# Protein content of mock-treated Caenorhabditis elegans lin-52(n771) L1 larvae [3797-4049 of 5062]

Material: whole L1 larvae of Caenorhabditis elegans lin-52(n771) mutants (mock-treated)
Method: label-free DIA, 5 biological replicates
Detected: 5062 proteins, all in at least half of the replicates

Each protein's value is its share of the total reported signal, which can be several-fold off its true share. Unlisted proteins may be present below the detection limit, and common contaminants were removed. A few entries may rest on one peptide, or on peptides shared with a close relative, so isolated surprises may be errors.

symbol	protein	share (ppm)
CELE_F31C3.2	PAP-associated domain-containing protein	14
clec-178	C-type LECtin	14
CELE_F26E4.4	DNA-directed RNA polymerase III subunit RPC4	14
CELE_Y113G7A.15	Neuropeptide-Like Protein	14
clec-227	C-type LECtin	14
CELE_F09A5.4	Mps one binder kinase activator-like 2	14
mdt-31	Mediator of RNA polymerase II transcription subunit 31	14
CELE_R05A10.2	Secreted phosphoprotein 1	14
CELE_F14D7.12	ACB domain-containing protein	14
CELE_F55G11.8	CUB-like domain-containing protein	14
C27A12.7	RBR-type E3 ubiquitin transferase	14
crp-1	Cdc-42 Related Protein	14
nape-2	N-acyl-phosphatidylethanolamine-hydrolyzing phospholipase D 2	14
CELE_ZK370.6	DUF19 domain-containing protein	14
trpp-12	TRansport Protein Particle	14
C50B8.6	Uncharacterized protein	14
C27H5.2	TAR DNA-binding protein 43 N-terminal domain-containing protein	14
CELE_Y56A3A.31	SOSS complex subunit A homolog	14
droe-4	Dietary restriction over expressed	14
mus-101	BRCT domain-containing protein	14
abf-6	ABF-6	14
C33D9.13	Uncharacterized protein	14
CELE_Y82E9BR.22	ATP synthase subunit epsilon	14
CELE_D1054.3	SGS domain-containing protein	14
Y39B6A.34	COA8 family protein Y39B6A.34, mitochondrial	14
nhr-17	Nuclear Hormone Receptor family	14
pfs-2	pre-mRNA 3' end processing protein pfs-2	14
CELE_T12G3.2	Protein kinase domain-containing protein	14
C01B10.9	Bis(5'-adenosyl)-triphosphatase	14
C50F4.6	Cold-shock protein	14
CELE_Y61A9LA.11	Transcellular chaperone signaling (X)cross tissue	14
CELE_K09E4.3	Arginine-hydroxylase NDUFAF5, mitochondrial	14
nhr-66	Nuclear hormone receptor family member nhr-66	14
ugt-50	Putative UDP-glucuronosyltransferase ugt-50	14
ugt-18	UDP-glucuronosyltransferase	14
mth-1	MeTHuselah (Drosophila aging-associated GPCR) homolog	14
CELE_T27C4.1	Transmembrane protein	14
CELE_K12H6.6	TLC domain-containing protein	14
CELE_K11G9.1	Carboxylic ester hydrolase	14
tsct-1	Protein tsct-1	14
C35D10.5	Ubiquinol-cytochrome c chaperone domain-containing protein	14
asp-8	ASpartyl Protease	14
CELE_Y73F8A.5	Uncharacterized protein	14
C47E12.13	DUF1874 domain-containing protein	14
suco-1	SUn (SUN) domain Containing Ossification factor homolog	14
snpc-1.1	SNAPc (Small Nuclear RNA Activating Complex) homolog	14
dyb-1	Dystrobrevin-1	14
CELE_D1037.1	Protein SON	14
larp-5	LARP (RNA binding La related protein) homolog	14
CELE_Y26E6A.3	Methyltransferase-like 26	14
C30F12.2	ATPase N2B	14
shl-1	SHaL family of potassium channels	14
cyk-4	CYtoKinesis defect	14
CELE_F54E7.9	N-terminal methionine N(alpha)-acetyltransferase NatE	14
CELE_F08G12.1	Rab-like protein 6	14
CELE_F25H8.1	tRNA (guanine(9)-N(1))-methyltransferase	14
haf-2	HAlF transporter (PGP related)	14
CELE_W01A11.7	DUF2382 domain-containing protein	14
tag-229	Hemimethylated DNA-binding domain-containing protein	14
CELE_F17C11.11	Uncharacterized protein	14
CELE_T01H3.3	MFS domain-containing protein	14
skn-1	Protein skinhead-1	14
CELE_F38B2.2	Uncharacterized protein	14
R05D3.12	Putative DNA topoisomerase 2, mitochondrial	13
CELE_Y48E1B.3	Geranylgeranyl transferase type-1 subunit beta	13
CELE_R07E5.4	Gamma interferon inducible lysosomal thiol reductase	13
CELE_F30A10.3	Kinase	13
CELE_Y39B6A.5	Secreted protein	13
phf-14	PHd Finger family	13
CELE_Y102A11A.2	Chromatin-remodeling ATPase INO80	13
cat-1	Uncharacterized protein	13
T19H5.4	Uncharacterized protein T19H5.4	13
mml-1	Protein WBSCR14 homolog	13
faah-3	Fatty Acid Amide Hydrolase homolog	13
ugt-31	UDP-GlucuronosylTransferase	13
CELE_F55A12.2	Transmembrane protein	13
csr-1	Chromosome-Segregation and RNAi deficient	13
seb-3	SEcretin/class B GPCR	13
CELE_Y38C1AA.9	EGF-like domain-containing protein	13
CELE_F44A2.3	Lipid-binding serum glycoprotein C-terminal domain-containing protein	13
C23H4.7	Carboxylic ester hydrolase	13
ing-3	Inhibitor of growth protein	13
CELE_Y41E3.1	Sulfatase domain-containing protein	13
max-1	MAX-1A	13
rilp-1	RILP (Rab7-Interacting Lysosomal Protein) homolog	13
clec-86	C-type LECtin	13
C45G3.3	BPL/LPL catalytic domain-containing protein	13
CELE_T28D6.5	CUB domain-containing protein	13
CELE_W04C9.2	MICOS complex subunit MIC13	13
nlg-1	Neuroligin-1	13
C29E4.15	DUF2189 domain-containing protein	13
snn-1	SyNapsiN	13
CELE_F11E6.7	CID domain-containing protein	13
C13B7.6	Uncharacterized protein	13
CELE_Y53G8AR.7	Major facilitator superfamily (MFS) profile domain-containing protein	13
cyp-33c8	CYtochrome P450 family	13
glb-10	GLoBin related	13
lrp-2	Low-density lipoprotein RecePtor related	13
pqn-94	Prion-like-(Q/N-rich)-domain-bearing protein	13
daf-8	Smad protein daf-8	13
tag-321	Transmembrane protein 65	13
CELE_K03A1.4	EF-hand domain-containing protein	13
CELE_F20D6.5	CHK kinase-like domain-containing protein	13
pri-2	DNA primase large subunit	13
ced-5	CED-5	13
CELE_T04C4.1	UDENN FNIP1/2-type domain-containing protein	13
CELE_Y94H6A.7	Low molecular weight phosphotyrosine protein phosphatase	13
aip-1	Arsenite Inducible Protein	13
CELE_K10D11.2	CUB-like domain-containing protein	13
CELE_Y52B11A.4	GTP-binding protein GEM	13
CELE_Y55B1AL.1	ASD2 domain-containing protein	13
nlp-54	Neuropeptide-Like Protein	13
col-133	COLlagen	13
C49F5.7	Acyl carrier protein	13
CELE_D1081.7	HTH OST-type domain-containing protein	13
CELE_T12E12.3	Double-strand telomeric DNA-binding proteins 2	13
CELE_ZK973.1	S1 motif domain-containing protein	13
CELE_Y37H2A.1	Deoxyribonuclease TATDN2	13
dpf-1	Dipeptidyl peptidase family member 1	13
C49A9.2	Telo_bind domain-containing protein	13
pqn-31	Prion-like-(Q/N-rich)-domain-bearing protein	13
ndg-4	Transmembrane protein NDG-4	13
CELE_F35H10.2	SnoaL-like domain-containing protein	13
spg-20	SPG (Spastic paraplegia)	13
hira-1	Protein HIRA	13
scc-2	Nipped-B-like protein scc-2	13
fbxa-166	F-box A protein	13
mau-8	MAternally affected Uncoordination	13
CELE_F35E12.10	CUB-like domain-containing protein	13
glb-19	GLoBin related	13
CELE_F35H8.2	Glycosyltransferase family 92 protein	13
CELE_W03F8.6	Secreted protein	13
CELE_Y25C1A.8	Zinc finger Ran-binding domain-containing protein 2	13
CELE_Y54F10BM.1	PPM-type phosphatase domain-containing protein	13
C05D2.10	WD repeat-containing protein 37	13
CELE_Y4C6B.7	Activin_recp domain-containing protein	13
par-2	Uncharacterized protein	12
CELE_K07A9.3	CCM (Cerebral Cavernous Malformation) gene homolog	12
CELE_M04C9.1	Pyroglutamyl-peptidase 1	12
ugt-64	UDP-GlucuronosylTransferase	12
clec-1	C-type LECtin	12
taf-8	TAF (TBP-associated transcription factor) family	12
mcrs-1	MCRS1 (Microtubule-binding MiCRoSpherule Protein 1) homolog	12
pde-1	Probable 3',5'-cyclic phosphodiesterase pde-1	12
CELE_Y39G8B.2	NADP-dependent oxidoreductase domain-containing protein	12
CELE_H25P19.1	CUE domain-containing protein	12
C14B1.3	F-box domain-containing protein	12
CELE_F52H2.7	C2 domain-containing protein	12
CELE_F55B11.4	UPAR/Ly6 domain-containing protein	12
CELE_T28A11.16	T20D4.11-like domain-containing protein	12
baz-2	Bromodomain adjacent to zinc finger domain protein 2	12
C47D12.2	Dymeclin	12
CELE_F56A8.5	F-box domain-containing protein	12
CELE_F45E1.1	KfrA_N domain-containing protein	12
CELE_Y92H12BM.1	WW domain-containing protein	12
C54G4.9	RAP domain-containing protein	12
CELE_F17C11.12	Major facilitator superfamily (MFS) profile domain-containing protein	12
hpo-3	Chitin synthase	12
CELE_F36D3.1	AUDH_Cupin domain-containing protein	12
C52B9.8	Methyltransferase-like protein 13	12
dic-1	DICE1 (Deleted In Cancer) homolog	12
B0261.1	Myb-like domain-containing protein	12
eaf-1	ELL Associated Factor homolog	12
CELE_F52H2.1	JmjC domain-containing protein	12
ced-2	Cell death abnormality protein 2	12
mlcd-1	MaLonyl CoA Decarboxylase	12
par-3	Partitioning defective protein 3	12
cyp-25a3	CYtochrome P450 family	12
CELE_F43C11.7	RING-type domain-containing protein	12
CELE_F28C10.3	Protein kinase domain-containing protein	12
CELE_F53F4.12	Thioredoxin domain-containing protein	12
C31E10.6	CCDC93 N-terminal domain-containing protein	12
ace-2	Carboxylic ester hydrolase	12
CELE_ZK1055.6	Protein F37C4.5	12
ttr-37	TransThyretin-Related family domain	12
maa-1	Membrane Associated Acyl-CoA binding protein	12
CELE_K08E7.6	Myb_DNA-bind_5 domain-containing protein	12
CELE_F56C9.8	Secreted protein	12
ntl-11	NOT-Like (Yeast CCR4/NOT complex component)	12
dhs-4	DeHydrogenases, Short chain	12
C14C11.4	CUB-like domain-containing protein	12
CELE_K04C2.3	Nucleoporin NUP35	12
ell-1	ELL transcription elongation factor homolog	12
C26D10.6	G protein	12
CELE_T19B10.8	GPI inositol-deacylase	12
CELE_Y9C9A.1	Vitelline membrane outer layer protein 1	12
attf-6	AT hook Transcription Factor family	12
CELE_Y34D9A.7	PSP proline-rich domain-containing protein	12
CELE_F59E11.5	T20D4.11-like domain-containing protein	12
abhd-12	ABHydrolase Domain containing homolog	12
algn-14	Asparagine Linked Glycosylation (ALG) homolog, Nematode	12
CELE_Y67H2A.7	Peptidase M3A/M3B catalytic domain-containing protein	12
CELE_ZC123.4	Protein kinase domain-containing protein	12
CELE_F01D4.5	PHD-type domain-containing protein	12
sop-3	Mediator of RNA polymerase II transcription subunit 1.1	12
mef-2	MEF2 transcription factor homolog	12
CELE_K03H6.2	Fungal lipase-type domain-containing protein	12
CELE_Y37A1B.7	Apple domain-containing protein	12
sftd-3	Vesicle transport protein	12
lurp-1	LU (Ly6 Urokinase plasminogen) domain Receptor-related Protein	12
CELE_F46B6.5	LisH domain-containing protein	12
C05G5.2	WASH complex subunit FAM21	12
CELE_R07E5.11	Intraflagellar transport protein 46 homolog	12
lmtr-3	Late endosomal/lysosomal adaptor, Mapk (MAPK) and mToR (MTOR) activator homolog	12
CELE_F26A1.13	Smr domain-containing protein	12
C55A6.10	NARG2_C domain-containing protein	12
CELE_F53C11.1	CUB_2 domain-containing protein	12
B0507.3	Mediator of RNA polymerase II transcription subunit 15	12
clec-66	C-type LECtin	12
sos-1	Son of sevenless homolog	12
dmd-7	DM (Doublesex/MAB-3) Domain family	12
idi-1	Isopentenyl Diphosphate Isomerase	12
hyl-1	Ceramide synthase hyl-1	11
lact-5	Beta-LACTamase domain containing	11
CELE_Y111B2A.10	C2H2-type domain-containing protein	11
CELE_Y34B4A.5	DUF19 domain-containing protein	11
CELE_Y67D2.4	CP-type G domain-containing protein	11
tsp-10	TetraSPanin family	11
ave-1	AVEugle (Drosophila eye differentiation) homolog	11
CELE_Y48G1C.10	Myotubularin phosphatase domain-containing protein	11
CELE_F09E5.16	U-scoloptoxin(04)	11
CELE_Y75B8A.3	Carboxylesterase type B domain-containing protein	11
mec-9	Kunitz/Bovine pancreatic trypsin inhibitor domain protein	11
ddl-2	WASH complex subunit homolog 1	11
trpp-9	TRansport Protein Particle	11
CELE_F55A11.1	EF-hand domain-containing protein	11
tbc-10	TBC (Tre-2/Bub2/Cdc16) domain family	11
CELE_F39C12.1	GATOR2 complex protein MIO zinc-ribbon like domain-containing protein	11
snx-17	Sorting nexin-17 homolog	11
C04F12.8	Protein-tyrosine-phosphatase	11
cpt-4	Carnitine Palmitoyl Transferase	11
CELE_F42A9.8	CBFD_NFYB_HMF domain-containing protein	11
CELE_F46C5.6	Serine/threonine-protein phosphatase 4 regulatory subunit 4	11
phat-6	PHAryngeal gland Toxin-related	11
CELE_Y46G5A.15	Uncharacterized protein	11
clec-49	C-type LECtin	11
C49C3.10	Protein kinase domain-containing protein	11
C13F10.7	CCHC-type domain-containing protein	11
aakg-5	AMP-Activated protein Kinase Gamma subunit	11
cal-4	CALmodulin related genes	11
snr-3	Probable small nuclear ribonucleoprotein Sm D1	11
enpp-1	Ectonucleotide pyrophosphatase/phosphodiesterase C27A7.1	11
ugt-39	UDP-GlucuronosylTransferase	11
CELE_F18H3.4	Lebercilin domain-containing protein	11
CELE_F53F8.4	Domain of unknown function DB domain-containing protein	11
CELE_Y48G1C.12	Anaphase-promoting complex subunit 10	11
B0222.5	BPTI/Kunitz inhibitor domain-containing protein	11
ptr-8	PaTched Related family	11
CELE_ZK792.1	Acid phosphatase-like protein 2	11
aat-2	Amino Acid Transporter	11
CELE_K07D4.5	S-protein homolog	11
lir-1	LIR-1C protein	11
ccch-3	CCCH-type zinc finger putative transcription factor	11